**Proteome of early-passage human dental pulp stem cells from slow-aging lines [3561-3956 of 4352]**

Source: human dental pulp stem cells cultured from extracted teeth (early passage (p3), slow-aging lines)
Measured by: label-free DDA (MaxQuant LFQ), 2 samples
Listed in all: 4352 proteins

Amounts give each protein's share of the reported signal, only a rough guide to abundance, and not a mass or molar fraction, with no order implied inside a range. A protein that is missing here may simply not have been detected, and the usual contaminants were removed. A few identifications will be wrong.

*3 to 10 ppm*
AKAP9, A-kinase anchor protein 9
AKTIP, AKT-interacting protein
ATP13A1, Endoplasmic reticulum transmembrane helix translocase
BCKDHB, 2-oxoisovalerate dehydrogenase subunit beta, mitochondrial
BGN, Biglycan
BPGM, Bisphosphoglycerate mutase
BST1, ADP-ribosyl cyclase/cyclic ADP-ribose hydrolase 2
C1S, Complement C1s subcomponent
CALCOCO1, Calcium-binding and coiled-coil domain-containing protein 1
CAMSAP2, Calmodulin-regulated spectrin-associated protein 2
CAPN5, Calpain-5
CCZ1/CCZ1B, Vacuolar fusion protein CCZ1 homolog
CDC73, Parafibromin
CDK11B/CDK11A, Cyclin-dependent kinase 11B
CDO1, Cysteine dioxygenase type 1
CLEC11A, C-type lectin domain family 11 member A
CLIC5/CLIC6, Chloride intracellular channel protein 5
CLTCL1, Clathrin heavy chain 2
CNOT10, CCR4-NOT transcription complex subunit 10
CTDP1, RNA polymerase II subunit A C-terminal domain phosphatase
CUL7, Cullin-7
CYGB, Cytoglobin
DBR1, Lariat debranching enzyme
DCTN5, Dynactin subunit 5
DDI2, Protein DDI1 homolog 2
DEAF1, Deformed epidermal autoregulatory factor 1 homolog
DEGS1, Sphingolipid delta(4)-desaturase DES1
DHRS1, Dehydrogenase/reductase SDR family member 1
DHX57, Putative ATP-dependent RNA helicase DHX57
DNAH12, Dynein axonemal heavy chain 12
DNAJA3, DnaJ homolog subfamily A member 3, mitochondrial
DPYSL4, Dihydropyrimidinase-related protein 4
DVL3, Segment polarity protein dishevelled homolog DVL-3
EGLN1/EGLN3, Egl nine homolog 1
EMP3, Epithelial membrane protein 3
EPHB2/EPHB1, Ephrin type-B receptor 2
ERI3, ERI1 exoribonuclease 3
ESF1, ESF1 homolog
ETFDH, Electron transfer flavoprotein-ubiquinone oxidoreductase, mitochondrial
EVI5L, EVI5-like protein
EXOSC9, Exosome complex component RRP45
FBXO30, F-box only protein 30
FUCA2, Plasma alpha-L-fucosidase
GABPA, GA-binding protein alpha chain
GADD45GIP1, Large ribosomal subunit protein mL64
GAK, Cyclin-G-associated kinase
GALNT5, Polypeptide N-acetylgalactosaminyltransferase 5
GNB1L, Guanine nucleotide-binding protein subunit beta-like protein 1
GNB4, Guanine nucleotide-binding protein subunit beta-4
GNL3, Guanine nucleotide-binding protein-like 3
GRK5, G protein-coupled receptor kinase 5
HIKESHI, Protein Hikeshi
HPF1, Histone PARylation factor 1
IGFBP6, Insulin-like growth factor-binding protein 6
INTS1, Integrator complex subunit 1
ITGA4, Integrin alpha-4
KCTD9, BTB/POZ domain-containing protein KCTD9
KEAP1, Kelch-like ECH-associated protein 1
KLHL22, Kelch like family member 22
LOXL1, Lysyl oxidase homolog 1
LYPLAL1, Lysophospholipase-like protein 1
MEPCE, 7SK snRNA methylphosphate capping enzyme
MICU2, Calcium uptake protein 2, mitochondrial
MPDU1, Mannose-P-dolichol utilization defect 1 protein
MRPL10, Large ribosomal subunit protein uL10m
MRPL16, Large ribosomal subunit protein uL16m
MRPL21, Large ribosomal subunit protein bL21m
MSH6, DNA mismatch repair protein Msh6
MTSS2, Protein MTSS 2
NDUFA11, NADH dehydrogenase [ubiquinone] 1 alpha subcomplex subunit 11
NDUFAB1, Acyl carrier protein, mitochondrial
NEGR1, Neuronal growth regulator 1
NEMF, Ribosome quality control complex subunit NEMF
NLE1, Notchless protein homolog 1
NLGN1, Neuroligin-1
NNT, NAD(P) transhydrogenase, mitochondrial
NR2C2AP, Nuclear receptor 2C2-associated protein
NRBP2, Nuclear receptor-binding protein 2
PAK1, Serine/threonine-protein kinase PAK 1
PARP9, Protein mono-ADP-ribosyltransferase PARP9
PBLD, Phenazine biosynthesis-like domain-containing protein
PCDH18, Protocadherin-18
PDCL, Phosducin-like protein
PDP1, [Pyruvate dehydrogenase [acetyl-transferring]]-phosphatase 1, mitochondrial
PIPSL, Putative PIP5K1A and PSMD4-like protein
PLP2, Proteolipid protein 2
PLSCR3, Phospholipid scramblase 3
PNPLA6, Patatin-like phospholipase domain-containing protein 6
POGZ, Pogo transposable element with ZNF domain
POLR2D, DNA-directed RNA polymerase II subunit RPB4
PPOX, Protoporphyrinogen oxidase
PRPF31, U4/U6 small nuclear ribonucleoprotein Prp31
PSME4, Proteasome activator complex subunit 4
PSMG3, Proteasome assembly chaperone 3
PTAR1, Protein prenyltransferase alpha subunit repeat-containing protein 1
PTCD3, Small ribosomal subunit protein mS39
PTEN, Phosphatidylinositol 3,4,5-trisphosphate 3-phosphatase and dual-specificity protein phosphatase PTEN
PTPN9, Tyrosine-protein phosphatase non-receptor type 9
QTRT2, Queuine tRNA-ribosyltransferase accessory subunit 2
RABGGTB, Geranylgeranyl transferase type-2 subunit beta
RABL2B/RABL2A, Rab-like protein 2B
RBM15B, Putative RNA-binding protein 15B
RBM34, RNA-binding protein 34
RFC4, Replication factor C subunit 4
RMDN3, Regulator of microtubule dynamics protein 3
RRP1, Ribosomal RNA processing protein 1 homolog A
RRP12, RRP12-like protein
RRP1B, Ribosomal RNA processing protein 1 homolog B
RSF1, Remodeling and spacing factor 1
RUFY2, RUN and FYVE domain-containing protein 2
SCAMP1, Secretory carrier-associated membrane protein 1
SDSL, Serine dehydratase-like
SEPTIN6, Septin-6
SH2B1, SH2B adapter protein 1
SH3RF1, E3 ubiquitin-protein ligase SH3RF1
SLC25A12, Electrogenic aspartate/glutamate antiporter SLC25A12, mitochondrial
SLC4A7, Sodium bicarbonate cotransporter 3
SMG8, Nonsense-mediated mRNA decay factor SMG8
STBD1, Starch-binding domain-containing protein 1
STK26, Serine/threonine-protein kinase 26
SURF6, Surfeit locus protein 6
SYNE2, Nesprin-2
TBC1D8B, TBC1 domain family member 8B
TGFB2, Transforming growth factor beta-2 proprotein
THG1L, Probable tRNA(His) guanylyltransferase
TMEM205, Transmembrane protein 205
TOR4A, Torsin-4A
TOX4/TOX/TOX3, TOX high mobility group box family member 4
TP53I11, Tumor protein p53-inducible protein 11
TRIM3, Tripartite motif-containing protein 3
TRIM5, Tripartite motif-containing protein 5
TRMT11, tRNA (guanine(10)-N(2))-methyltransferase TRMT11
TRMT1L, tRNA (guanine(27)-N(2))-dimethyltransferase
TSPYL5, Testis-specific Y-encoded-like protein 5
TTC4, Tetratricopeptide repeat protein 4
TTC9C, Tetratricopeptide repeat protein 9C
UGGT2, UDP-glucose:glycoprotein glucosyltransferase 2
URI1, Unconventional prefoldin RPB5 interactor 1
UROS, Uroporphyrinogen-III synthase
USP16, Ubiquitin carboxyl-terminal hydrolase 16
VAMP7, Vesicle-associated membrane protein 7
VPS13C, Intermembrane lipid transfer protein VPS13C
VPS53, Vacuolar protein sorting-associated protein 53 homolog
VRK1, Serine/threonine-protein kinase VRK1
WBP11, WW domain-binding protein 11
WDR13, WD repeat-containing protein 13
WDR43, WD repeat-containing protein 43
WDR54, WD repeat-containing protein 54
WTAP, Pre-mRNA-splicing regulator WTAP
XPNPEP3, Xaa-Pro aminopeptidase 3
ZC3H18, Zinc finger CCCH domain-containing protein 18
ZC3H4, Zinc finger CCCH domain-containing protein 4
ZC3HC1, Zinc finger C3HC-type protein 1

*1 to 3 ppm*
ABCA5, Cholesterol transporter ABCA5
ADA, Adenosine deaminase
ADAD1, Adenosine deaminase domain-containing protein 1
AFAP1L2, Actin filament-associated protein 1-like 2
AKT3, RAC-gamma serine/threonine-protein kinase
ALDH3A2, Aldehyde dehydrogenase family 3 member A2
ALG1, Chitobiosyldiphosphodolichol beta-mannosyltransferase
ANAPC4, Anaphase-promoting complex subunit 4
ANKZF1, tRNA endonuclease ANKZF1
ANLN, Anillin
APBB1, Amyloid beta precursor protein binding family B member 1
ARB2A, Cotranscriptional regulator ARB2A
ARHGEF18, Rho guanine nucleotide exchange factor 18
ARIH2, E3 ubiquitin-protein ligase ARIH2
ARMC1, Armadillo repeat-containing protein 1
ASS1, Argininosuccinate synthase
ATL1, Atlastin-1
ATP6V0A1, V-type proton ATPase 116 kDa subunit a 1
AUP1, Lipid droplet-regulating VLDL assembly factor AUP1
B3GLCT, Beta-1,3-glucosyltransferase
BCAS3, BCAS3 microtubule associated cell migration factor
BCS1L, Mitochondrial chaperone BCS1
BMP2K, BMP-2-inducible protein kinase
BORCS6, BLOC-1-related complex subunit 6
BSDC1, BSD domain-containing protein 1
BTBD8, BTB/POZ domain-containing protein 8
C3orf38, Uncharacterized protein C3orf38
CAB39L, Calcium-binding protein 39-like
CACTIN, Splicing factor Cactin
CAND2, Cullin-associated NEDD8-dissociated protein 2
CASP6, Caspase-6
CASP8, Caspase-8
CAV2, Caveolin-2
CCNY, Cyclin-Y
CD36, Platelet glycoprotein 4
CEP41, Centrosomal protein of 41 kDa
CEP43, Centrosomal protein 43
CHKB, Choline/ethanolamine kinase
CHUK, Inhibitor of nuclear factor kappa-B kinase subunit alpha
CLPTM1L, Lipid scramblase CLPTM1L
CNOT3, CCR4-NOT transcription complex subunit 3
CNOT7, CCR4-NOT transcription complex subunit 7
CNST, Consortin
COG2, Conserved oligomeric Golgi complex subunit 2
COG3, Conserved oligomeric Golgi complex subunit 3
COPRS, Coordinator of PRMT5 and differentiation stimulator
CRELD1, Protein disulfide isomerase CRELD1
CRIM1, Cysteine-rich motor neuron 1 protein
CRYL1, Lambda-crystallin homolog
CTBS, Di-N-acetylchitobiase
CUEDC1, CUE domain-containing protein 1
CYP1B1, Cytochrome P450 1B1
CYRIA, CYFIP-related Rac1 interactor A
DBT, Lipoamide acyltransferase component of branched-chain alpha-keto acid dehydrogenase complex, mitochondrial
DDB2, DNA damage-binding protein 2
DDX20, Probable ATP-dependent RNA helicase DDX20
DDX47, Probable ATP-dependent RNA helicase DDX47
DENND5B/DENND5A, DENN domain-containing protein 5B
DES, Desmin
DIDO1, Death-inducer obliterator 1
DMD, Dystrophin
DNAJA4, DnaJ homolog subfamily A member 4
DNAJB12, DnaJ homolog subfamily B member 12
DPCD, Protein DPCD
DPM3, Dolichol-phosphate mannosyltransferase subunit 3
DPYD, Dihydropyrimidine dehydrogenase [NADP(+)]
DTNB, Dystrobrevin beta
DYTN, Dystrotelin
ERCC2, General transcription and DNA repair factor IIH helicase subunit XPD
ERCC5, DNA excision repair protein ERCC-5
ERCC6L, DNA excision repair protein ERCC-6-like
EVA1B, Protein eva-1 homolog B
EXOC6, Exocyst complex component 6
FADD, FAS-associated death domain protein
FAM118B, Protein FAM118B
FERRY3, Ferry endosomal RAB5 effector complex subunit 3
FKBP14, Peptidyl-prolyl cis-trans isomerase FKBP14
FLAD1, FAD synthase
FTSJ1, tRNA (cytidine(32)/guanosine(34)-2'-O)-methyltransferase
FUT11, GDP-fucose protein O-fucosyltransferase 4
GGACT, Gamma-glutamylaminecyclotransferase
GGCX, Vitamin K-dependent gamma-carboxylase
GMPR, GMP reductase 1
GNAI1, Guanine nucleotide-binding protein G(i) subunit alpha-1
GNPAT, Dihydroxyacetone phosphate acyltransferase
GSTZ1, Maleylacetoacetate isomerase
GTF2H1, General transcription factor IIH subunit 1
GXYLT1, Glucoside xylosyltransferase 1
HACE1, E3 ubiquitin-protein ligase HACE1
HECW2, E3 ubiquitin-protein ligase HECW2
HINT3, Adenosine 5'-monophosphoramidase HINT3
HMGA2, High mobility group protein HMGI-C
HMOX1, Heme oxygenase 1
HPS6, BLOC-2 complex member HPS6
HTRA2, Serine protease HTRA2, mitochondrial
HYPK, Huntingtin-interacting protein K
IGFBP5, Insulin-like growth factor-binding protein 5
INTS9, Integrator complex subunit 9
IQGAP2, Ras GTPase-activating-like protein IQGAP2
IQSEC1, IQ motif and SEC7 domain-containing protein 1
IRS2, Insulin receptor substrate 2
ITGB3, Integrin beta-3
ITPR3, Inositol 1,4,5-trisphosphate-gated calcium channel ITPR3
KCTD10, BTB/POZ domain-containing adapter for CUL3-mediated RhoA degradation protein 3
KIF3B, Kinesin-like protein KIF3B
KLC4, Kinesin light chain 4
LBR, Delta(14)-sterol reductase LBR
LDAH, Lipid droplet-associated hydrolase
LHPP, Phospholysine phosphohistidine inorganic pyrophosphate phosphatase
LIMS2, LIM and senescent cell antigen-like-containing domain protein 2
LRBA, Lipopolysaccharide-responsive and beige-like anchor protein
LSM4, U6 snRNA-associated Sm-like protein LSm4
LZTR1, Leucine-zipper-like transcriptional regulator 1
MAD1L1, Mitotic spindle assembly checkpoint protein MAD1
MAN2C1, Alpha-mannosidase 2C1
MCU, Calcium uniporter protein, mitochondrial
MGAT5, Alpha-1,6-mannosylglycoprotein 6-beta-N-acetylglucosaminyltransferase A
MINK1, Misshapen-like kinase 1
MIPEP, Mitochondrial intermediate peptidase
MMP24OS, Protein MMP24OS
MOCOS, Molybdenum cofactor sulfurase
MRPL17, Large ribosomal subunit protein bL17m
MRPL28, Large ribosomal subunit protein bL28m
MRPL41, Large ribosomal subunit protein mL41
MRPL53, Large ribosomal subunit protein mL53
MTMR14, Phosphatidylinositol-3,5-bisphosphate 3-phosphatase MTMR14
NAV1, Neuron navigator 1
NAXD, ATP-dependent (S)-NAD(P)H-hydrate dehydratase
NBN, Nibrin
NCOA3, Nuclear receptor coactivator 3
NCOA7, Nuclear receptor coactivator 7
NCOR2, Nuclear receptor corepressor 2
NDE1, Nuclear distribution protein nudE homolog 1
NDUFAF2, NADH dehydrogenase [ubiquinone] 1 alpha subcomplex assembly factor 2
NEDD1, Protein NEDD1
NID2, Nidogen-2
NISCH, Nischarin
NLRP10, NACHT, LRR and PYD domains-containing protein 10
NOL6, Nucleolar protein 6
NTN4, Netrin-4
NUDT16L1, Tudor-interacting repair regulator protein
OTUD6B, Deubiquitinase OTUD6B
PACS2, Phosphofurin acidic cluster sorting protein 2
PAK1IP1, p21-activated protein kinase-interacting protein 1
PALM, Paralemmin-1
PALS1, Protein PALS1
PBK, Lymphokine-activated killer T-cell-originated protein kinase
PCIF1, mRNA (2'-O-methyladenosine-N(6)-)-methyltransferase
PCM1, Pericentriolar material 1 protein
PDXP, Chronophin
PEAR1, Platelet endothelial aggregation receptor 1
PGAM5, Serine/threonine-protein phosphatase PGAM5, mitochondrial
PGM5, Phosphoglucomutase-like protein 5
PHC3, Polyhomeotic-like protein 3
PHLDA2, Pleckstrin homology-like domain family A member 2
PHLDA3, Pleckstrin homology-like domain family A member 3
PIEZO1, Piezo-type mechanosensitive ion channel component 1
PJA2, E3 ubiquitin-protein ligase Praja-2
PLEKHA5, Pleckstrin homology domain-containing family A member 5
POLD2, DNA polymerase delta subunit 2
POLR1A, DNA-directed RNA polymerase I subunit RPA1
POLR1G, DNA-directed RNA polymerase I subunit RPA34
POLR2A, DNA-directed RNA polymerase II subunit RPB1
POP1, Ribonucleases P/MRP protein subunit POP1
POTEF, POTE ankyrin domain family member F
PPFIBP2, Liprin-beta-2
PPIG, Peptidyl-prolyl cis-trans isomerase G
PPIH, Peptidyl-prolyl cis-trans isomerase H
PPP1R11, E3 ubiquitin-protein ligase PPP1R11
PPP1R12B, Protein phosphatase 1 regulatory subunit 12B
PRRC2B, Protein PRRC2B
PRSS12, Neurotrypsin
PTBP3, Polypyrimidine tract-binding protein 3
QTRT1, Queuine tRNA-ribosyltransferase catalytic subunit 1
RAB24, Ras-related protein Rab-24
RAB9A, Ras-related protein Rab-9A
RALBP1, RalA-binding protein 1
RARS2, Probable arginine--tRNA ligase, mitochondrial
RBP1, Retinol-binding protein 1
RCL1, RNA 3'-terminal phosphate cyclase-like protein
RCOR1/RCOR3, REST corepressor 1
RDH14, Retinol dehydrogenase 14
RETSAT, All-trans-retinol 13,14-reductase
RFC3, Replication factor C subunit 3
RFK, Riboflavin kinase
RICTOR, Rapamycin-insensitive companion of mTOR
RNF31, E3 ubiquitin-protein ligase RNF31
RTL8B/RTL8C/RTL8A, Retrotransposon Gag-like protein 8B
SAMD4A, Protein Smaug homolog 1
SAMD9L, Sterile alpha motif domain-containing protein 9-like
SCAF8, SR-related and CTD-associated factor 8
SCLY, Selenocysteine lyase
SGPL1, Sphingosine-1-phosphate lyase 1
SHPK, Sedoheptulokinase
SHROOM2, Protein Shroom2
SLC25A4, ADP/ATP translocase 1
SLC4A2, Anion exchange protein 2
SLC4A4, Electrogenic sodium bicarbonate cotransporter 1
SNX7, Sorting nexin-7
SPAST, Spastin
SPATA18, Mitochondria-eating protein
SPATS2, Spermatogenesis-associated serine-rich protein 2
SSU72, RNA polymerase II subunit A C-terminal domain phosphatase SSU72
STAU2, Double-stranded RNA-binding protein Staufen homolog 2
STEAP3, Metalloreductase STEAP3
TGFB1, Transforming growth factor beta-1 proprotein
TM9SF3, Transmembrane 9 superfamily member 3
TMED1, Transmembrane emp24 domain-containing protein 1
TMED9, Transmembrane emp24 domain-containing protein 9
TMEM30A, Cell cycle control protein 50A
TNRC6B, Trinucleotide repeat-containing gene 6B protein
TOMM40, Mitochondrial import receptor subunit TOM40 homolog
TOP2A, DNA topoisomerase 2-alpha
TRAPPC1, Trafficking protein particle complex subunit 1
TRAPPC5, Trafficking protein particle complex subunit 5
TRIM38, E3 ubiquitin-protein ligase TRIM38
TRMT6, tRNA (adenine(58)-N(1))-methyltransferase non-catalytic subunit TRM6
TRPM4, Transient receptor potential cation channel subfamily M member 4
TSC1, Hamartin
TSC2, Tuberin
TSPO, Translocator protein
TSSC4, U5 small nuclear ribonucleoprotein TSSC4
TTC27, Tetratricopeptide repeat protein 27
TTL, Tubulin--tyrosine ligase
UBE2F, NEDD8-conjugating enzyme UBE2F
UBQLN4, Ubiquilin-4
UBXN7, UBX domain-containing protein 7
USP19, Ubiquitin carboxyl-terminal hydrolase 19
UTP4, U3 small nucleolar RNA-associated protein 4 homolog
VAMP2, Vesicle-associated membrane protein 2
VKORC1L1, Vitamin K epoxide reductase complex subunit 1-like protein 1
VPS41, Vacuolar protein sorting-associated protein 41 homolog
WAC, WW domain-containing adapter protein with coiled-coil
WDR75, WD repeat-containing protein 75
XIAP, E3 ubiquitin-protein ligase XIAP
XPO6, Exportin-6
YTHDF1, YTH domain-containing family protein 1
ZEB1, Zinc finger E-box-binding homeobox 1
ZFAND1, AN1-type zinc finger protein 1
ZFAND2B, AN1-type zinc finger protein 2B
ZNF598, E3 ubiquitin-protein ligase ZNF598
ZSCAN18, Zinc finger and SCAN domain-containing protein 18
ZZEF1, Zinc finger ZZ-type and EF-hand domain-containing protein 1